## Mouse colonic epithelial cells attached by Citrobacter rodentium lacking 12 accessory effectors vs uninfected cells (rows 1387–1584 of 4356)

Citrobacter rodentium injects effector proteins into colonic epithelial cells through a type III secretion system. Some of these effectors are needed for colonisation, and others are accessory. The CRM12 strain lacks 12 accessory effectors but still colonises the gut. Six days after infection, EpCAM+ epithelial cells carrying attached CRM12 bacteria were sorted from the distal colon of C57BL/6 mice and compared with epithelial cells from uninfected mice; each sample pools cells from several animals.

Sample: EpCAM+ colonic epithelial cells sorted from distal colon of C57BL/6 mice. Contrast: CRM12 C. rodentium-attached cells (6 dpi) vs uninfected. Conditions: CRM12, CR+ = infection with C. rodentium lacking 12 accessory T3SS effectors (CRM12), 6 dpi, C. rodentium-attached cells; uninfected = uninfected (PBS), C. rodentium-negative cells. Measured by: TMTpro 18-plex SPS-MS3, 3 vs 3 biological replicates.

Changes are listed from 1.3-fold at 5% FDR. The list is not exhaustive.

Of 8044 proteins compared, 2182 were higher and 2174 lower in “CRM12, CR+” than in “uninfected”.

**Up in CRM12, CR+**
gene_name,protein,organism,factor,replicates_agreeing
sufB,Component of SufB-SufC-SufD cysteine desulfurase activator complex,Citrobacter rodentium,3.7×,3/3
nuoB,NADH-quinone oxidoreductase subunit B,Citrobacter rodentium,3.7×,3/3
Apoa2,Apolipoprotein A-II,Mus musculus,3.7×,3/3
cysH,Phosphoadenosine 5'-phosphosulfate reductase,Citrobacter rodentium,3.7×,3/3
arcA,Aerobic respiration control protein,Citrobacter rodentium,3.7×,3/3
hldE,Bifunctional protein HldE,Citrobacter rodentium,3.7×,3/3
pyrC,Dihydroorotase,Citrobacter rodentium,3.7×,3/3
rnr,Ribonuclease R,Citrobacter rodentium,3.7×,3/3
kdgR,IclR-family transcriptional regulator,Citrobacter rodentium,3.7×,3/3
Tnfaip3,Tumor necrosis factor alpha-induced protein 3,Mus musculus,3.7×,3/3
ROD_04891,Putative exported protein,Citrobacter rodentium,3.7×,3/3
ROD_11151,UPF0312 protein ROD_11151,Citrobacter rodentium,3.7×,3/3
metH,Methionine synthase,Citrobacter rodentium,3.7×,3/3
cydD,Transport ATP-binding protein CydD,Citrobacter rodentium,3.6×,3/3
glgA,Glycogen synthase,Citrobacter rodentium,3.6×,3/3
oxyR,Hydrogen peroxide-inducible regulon activator,Citrobacter rodentium,3.6×,3/3
Tfrc,Transferrin receptor protein 1,Mus musculus,3.6×,3/3
phoP,Two-component response regulator,Citrobacter rodentium,3.6×,3/3
mutL,DNA mismatch repair protein MutL,Citrobacter rodentium,3.6×,3/3
ROD_38411,MOSC domain-containing protein,Citrobacter rodentium,3.6×,3/3
ROD_44531,OsmC family protein,Citrobacter rodentium,3.6×,3/3
pntA,NAD(P) transhydrogenase subunit alpha,Citrobacter rodentium,3.6×,3/3
argS,Arginine--tRNA ligase,Citrobacter rodentium,3.6×,3/3
Apobec3,DNA dC->dU-editing enzyme APOBEC-3,Mus musculus,3.6×,3/3
yjbJ,UPF0337 protein YjbJ,Citrobacter rodentium,3.6×,3/3
fhuA,Ferrichrome-iron TonB-dependent receptor,Citrobacter rodentium,3.6×,3/3
artJ,"Arginine ABC transporter, substrate-binding protein",Citrobacter rodentium,3.6×,3/3
radA,DNA repair protein RadA,Citrobacter rodentium,3.6×,3/3
orn,Oligoribonuclease,Citrobacter rodentium,3.6×,3/3
ompC,Outer membrane protein C,Citrobacter rodentium,3.6×,3/3
Sqle,Squalene monooxygenase,Mus musculus,3.6×,3/3
gcvP,Glycine dehydrogenase (decarboxylating),Citrobacter rodentium,3.6×,3/3
coaBC,Coenzyme A biosynthesis bifunctional protein CoaBC,Citrobacter rodentium,3.5×,3/3
nadE,NH(3)-dependent NAD(+) synthetase,Citrobacter rodentium,3.5×,3/3
ettA,Energy-dependent translational throttle protein EttA,Citrobacter rodentium,3.5×,3/3
ROD_30471,CRISPR-associated protein,Citrobacter rodentium,3.5×,3/3
potD,Putrescine-binding periplasmic protein,Citrobacter rodentium,3.5×,3/3
ppk,Polyphosphate kinase,Citrobacter rodentium,3.5×,3/3
Ly6c1,Lymphocyte antigen 6C1,Mus musculus,3.5×,3/3
corC,Magnesium and cobalt efflux protein,Citrobacter rodentium,3.5×,3/3
bcsB,Cyclic di-GMP-binding protein,Citrobacter rodentium,3.5×,3/3
purC,Phosphoribosylaminoimidazole-succinocarboxamide synthase,Citrobacter rodentium,3.5×,3/3
aroC,Chorismate synthase,Citrobacter rodentium,3.5×,3/3
hisF,Imidazole glycerol phosphate synthase subunit HisF,Citrobacter rodentium,3.5×,3/3
mrp,Iron-sulfur cluster carrier protein,Citrobacter rodentium,3.5×,3/3
Fer1l4,Fer-1-like protein 4,Mus musculus,3.5×,3/3
frsA,Esterase FrsA,Citrobacter rodentium,3.5×,3/3
ROD_28351,AMP nucleosidase,Citrobacter rodentium,3.4×,3/3
bfr,Bacterioferritin,Citrobacter rodentium,3.4×,3/3
murE,"UDP-N-acetylmuramoyl-L-alanyl-D-glutamate--2,6-diaminopimelate ligase",Citrobacter rodentium,3.4×,3/3
arcB,Aerobic respiration control sensor protein,Citrobacter rodentium,3.4×,3/3
fsaA,Fructose-6-phosphate aldolase,Citrobacter rodentium,3.4×,2/2
ROD_33381,AAA_15 domain-containing protein,Citrobacter rodentium,3.4×,3/3
ROD_10091,Putative 2Fe-2S iron-sulfur cluster binding protein,Citrobacter rodentium,3.4×,3/3
fbaB,Fructose-bisphosphate aldolase class 1,Citrobacter rodentium,3.4×,3/3
prc,Tail-specific protease,Citrobacter rodentium,3.4×,3/3
trmB,tRNA (guanine-N(7)-)-methyltransferase,Citrobacter rodentium,3.4×,3/3
cyoB,Cytochrome bo(3) ubiquinol oxidase subunit 1,Citrobacter rodentium,3.4×,3/3
parC,DNA topoisomerase 4 subunit A,Citrobacter rodentium,3.4×,3/3
ftsA,Cell division protein FtsA,Citrobacter rodentium,3.4×,3/3
deoB,Phosphopentomutase,Citrobacter rodentium,3.4×,3/3
ROD_18721,Putative signal transduction protein,Citrobacter rodentium,3.4×,3/3
ugpB,"Glycerol-3-phosphate ABC transporter,substrate-binding protein",Citrobacter rodentium,3.4×,3/3
tyrB,Aminotransferase,Citrobacter rodentium,3.4×,3/3
Fdft1,Squalene synthase,Mus musculus,3.4×,3/3
ftnA,Ferritin,Citrobacter rodentium,3.4×,3/3
hemL,"Glutamate-1-semialdehyde 2,1-aminomutase",Citrobacter rodentium,3.4×,3/3
hfq,RNA-binding protein Hfq,Citrobacter rodentium,3.4×,3/3
serB,Phosphoserine phosphatase,Citrobacter rodentium,3.4×,3/3
Cyp51a1,Lanosterol 14-alpha demethylase,Mus musculus,3.4×,3/3
sitA,"Iron ABC transporter, substrate-binding protein",Citrobacter rodentium,3.4×,3/3
ROD_12661,tRNA_edit domain-containing protein,Citrobacter rodentium,3.4×,3/3
nagE,N-acetylglucosamine-specific PTS system EIICBA components,Citrobacter rodentium,3.4×,3/3
Hmgcr,3-hydroxy-3-methylglutaryl-coenzyme A reductase,Mus musculus,3.4×,3/3
ftsI,"Peptidoglycan D,D-transpeptidase FtsI",Citrobacter rodentium,3.4×,3/3
ltaE,Low specificity L-threonine aldolase,Citrobacter rodentium,3.4×,3/3
purT,Formate-dependent phosphoribosylglycinamide formyltransferase,Citrobacter rodentium,3.4×,3/3
ROD_46761,Putative acetyltransferase,Citrobacter rodentium,3.3×,3/3
rpsT,30S ribosomal protein S20,Citrobacter rodentium,3.3×,3/3
pyrI,Aspartate carbamoyltransferase regulatory chain,Citrobacter rodentium,3.3×,3/3
cafA,Ribonuclease G,Citrobacter rodentium,3.3×,3/3
gmhA,Phosphoheptose isomerase,Citrobacter rodentium,3.3×,3/3
fruB,Multiphosphoryl transfer protein,Citrobacter rodentium,3.3×,3/3
talA,Transaldolase,Citrobacter rodentium,3.3×,3/3
nudC,NAD-capped RNA hydrolase NudC,Citrobacter rodentium,3.3×,3/3
ROD_10721,Iron uptake system component EfeO,Citrobacter rodentium,3.3×,3/3
ROD_35281,CopG family transcriptional regulator,Citrobacter rodentium,3.3×,3/3
ldhA,D-lactate dehydrogenase,Citrobacter rodentium,3.3×,3/3
ROD_11981,Thioredoxin domain-containing protein,Citrobacter rodentium,3.3×,3/3
rlmF,Ribosomal RNA large subunit methyltransferase F,Citrobacter rodentium,3.3×,2/2
ndpA,Nucleoid-associated protein ROD_23171,Citrobacter rodentium,3.3×,3/3
ppiB,Peptidyl-prolyl cis-trans isomerase,Citrobacter rodentium,3.3×,3/3
murQ,N-acetylmuramic acid 6-phosphate etherase,Citrobacter rodentium,3.3×,3/3
lysA,Diaminopimelate decarboxylase,Citrobacter rodentium,3.3×,3/3
ROD_12011,"ABC transporter, periplasmic binding component",Citrobacter rodentium,3.3×,3/3
Lbp,Lipopolysaccharide-binding protein,Mus musculus,3.3×,3/3
metJ,Met repressor,Citrobacter rodentium,3.3×,3/3
Fut2,"Galactoside alpha-(1,2)-fucosyltransferase 2",Mus musculus,3.3×,3/3
mtlA,PTS system mannitol-specific EIICBA component,Citrobacter rodentium,3.3×,3/3

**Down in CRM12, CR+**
gene,factor,replicates_agreeing
Dip2a,1.9×,3/3
Hnrnpa3,1.9×,3/3
Snx4,1.9×,3/3
Gpx2,1.9×,3/3
Ipmk,1.9×,3/3
Fam110c,1.9×,3/3
Naaa,1.9×,3/3
Fkbp3,1.9×,3/3
Vdac3,1.9×,3/3
Arhgap17,1.9×,3/3
Map4k4,1.9×,3/3
Nap1l4,1.9×,3/3
Ikbke,1.9×,3/3
Ptn,1.9×,3/3
Nkiras2,1.9×,3/3
Acadm,1.9×,3/3
Tfcp2,1.9×,3/3
Nucks1,1.9×,3/3
Src,1.9×,3/3
Pfkp,1.9×,3/3
Otud7b,1.9×,3/3
Casc3,1.9×,3/3
Foxo3,1.9×,3/3
Map2k5,1.9×,3/3
Atg7,1.9×,3/3
Nqo2,1.9×,3/3
Uchl3,1.9×,3/3
Spag9,1.9×,3/3
Aldh6a1,1.9×,3/3
Znf518b,1.9×,3/3
Slc25a20,1.9×,3/3
Samd9l,1.9×,3/3
Pde7a,1.9×,3/3
Blvra,1.9×,3/3
Ppia,1.9×,3/3
Cryzl2,1.9×,3/3
Reps2,1.9×,3/3
Cryzl1,1.9×,3/3
Sarnp,1.9×,3/3
Dpp3,1.9×,3/3
Prpsap1,1.9×,3/3
Ate1,1.9×,3/3
Lyplal1,1.9×,3/3
Rhou,1.9×,3/3
Tbcb,1.9×,3/3
Nmral1,1.9×,3/3
Fdxr,1.9×,3/3
Aak1,1.9×,3/3
Ccser1,1.9×,3/3
Idh1,1.9×,3/3
Sgta,1.9×,3/3
Bsdc1,1.9×,3/3
Tk2,1.9×,3/3
Pick1,1.9×,3/3
Rap1gds1,1.9×,3/3
Trim21,1.9×,3/3
Trip10,1.9×,3/3
Oxsr1,1.9×,3/3
Eif4a1,1.9×,3/3
Siae,1.9×,3/3
Prps1,1.9×,3/3
Stk38l,1.9×,3/3
Ces2a,1.9×,3/3
Vps35,1.9×,3/3
Cblb,1.9×,3/3
Tsg101,1.9×,3/3
Gfpt1,1.9×,3/3
Gtpbp2,1.9×,3/3
Ptbp1,1.9×,3/3
Cast,1.9×,3/3
Sh3bgrl2,1.9×,3/3
Coasy,1.9×,3/3
Plekha7,1.9×,3/3
Xpr1,1.9×,3/3
Kit,1.9×,3/3
Maob,1.9×,3/3
Ube2v1,1.9×,3/3
Cfl1,1.9×,3/3
Osbpl9,1.9×,3/3
Rplp2,1.9×,3/3
Map7,1.9×,3/3
Rock1,1.9×,3/3
R3hcc1l,1.9×,3/3
Cisd3,1.9×,3/3
Hnrnpdl,1.9×,3/3
Bmp3,1.9×,3/3
Bloc1s2,1.9×,3/3
Phf1,1.9×,3/3
Otud6b,1.9×,3/3
Dynll2,1.8×,3/3
Fbxo4,1.8×,3/3
P33monox,1.8×,3/3
Bltp3b,1.8×,3/3
Fmo4,1.8×,3/3
Dynlrb1,1.8×,3/3
Hbp1,1.8×,3/3
Ckmt1,1.8×,3/3
Vps4a,1.8×,3/3
Vps28,1.8×,3/3